**Sus scrofa NDUFS3 (NADH dehydrogenase [ubiquinone] iron-sulfur protein 3, mitochondrial)**

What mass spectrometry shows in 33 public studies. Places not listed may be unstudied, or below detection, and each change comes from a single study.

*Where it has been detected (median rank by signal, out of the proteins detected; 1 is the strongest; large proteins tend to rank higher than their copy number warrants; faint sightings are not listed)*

  right atrium: no. 130 of 5200 (1 study)
  left atrium: no. 140 of 5200 (1 study)
  heart: no. 98 of 2400 (1 study)
  right ventricle: no. 200 of 5000 (1 study)
  heart: no. 120 of 1400 (1 study)
  heart left ventricle: no. 160 of 2400 (2 studies, 140 to 180)
  left ventricle: no. 270 of 5000 (1 study)
  duodenum: no. 230 of 3500 (1 study)
  proximal colon: no. 250 of 3500 (1 study)
  longissimus dorsi muscle: no. 320 of 5100 (1 study)
  stomach pylorus: no. 270 of 3000 (1 study)
  cecum: no. 310 of 3500 (1 study)
  skeletal muscle: no. 230 of 1900 (2 studies, 210 to 250)
  caudate nucleus: no. 390 of 5100 (1 study)
  ileum: no. 330 of 3300 (1 study)
  vocal fold: no. 260 of 1600 (1 study)
  cerebral cortex: no. 440 of 4600 (1 study)
  distal colon: no. 380 of 3200 (1 study)
  sperm: no. 340 of 1700 (1 study)
  jejunum: no. 510 of 3500 (1 study)
  pancreas: no. 750 of 6500 (2 studies, 620 to 870)
  anterior pituitary cells: no. 760 of 6400 (1 study)
  pancreatic ductal organoids: no. 890 of 8300 (1 study)
  kidney: no. 570 of 3300 (1 study)
  granulosa cells: no. 610 of 3700 (2 studies, 310 to 920)
  stomach fundus: no. 510 of 2400 (1 study)
  sperm: no. 450 of 1800 (1 study)
  oocytes: no. 480 of 1700 (1 study)
  fermented sausage (Sus scrofa with Lactococcus lactis): no. 560 of 1900 (1 study)
  glomerulus: no. 560 of 1400 (1 study)
  IPEC-J2 cells (Sus scrofa with Salmonella enterica): no. 700 of 2100 (1 study)
  IPEC-J2 cells: no. 700 of 2000 (1 study)
  liver: no. 990 of 3700 (2 studies, 750 to 1200)
  endometrium: no. 1200 of 5100 (1 study)
  peripheral blood mononuclear cells: no. 900 of 2800 (1 study)
  small intestine submucosa: no. 690 of 1300 (1 study)
  lung: no. 1300 of 4200 (2 studies, 1100 to 1500)
  pituitary gland: no. 1600 of 6400 (1 study)
  artery: no. 1100 of 2100 (1 study)
  breast: no. 1400 of 2200 (1 study)
  lung: no. 2000 of 4600 (1 study)
  lung upper lobe: no. 1600 of 2900 (1 study)
  lung lower lobe: no. 1800 of 3200 (1 study)

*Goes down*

  Duchenne muscular dystrophy model (DMD exon 52 deletion) vs wild type [skeletal muscle (tibialis cranialis) of 3.5-month-old pigs]: 2.5x (n=3)